**Rhizobium favelukesii Nitrogen regulatory protein P-II (glnB)**

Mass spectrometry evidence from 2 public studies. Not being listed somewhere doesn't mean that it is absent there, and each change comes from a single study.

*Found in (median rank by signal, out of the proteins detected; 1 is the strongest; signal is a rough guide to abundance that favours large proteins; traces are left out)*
• cultured cells — no. 220 of 3300 (1 study)

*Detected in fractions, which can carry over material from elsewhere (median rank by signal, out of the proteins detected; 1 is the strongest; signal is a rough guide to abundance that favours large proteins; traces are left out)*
• cultured cells, cytosol — no. 520 of 1800 (1 study)
• cultured cells, membranes — no. 780 of 2800 (1 study)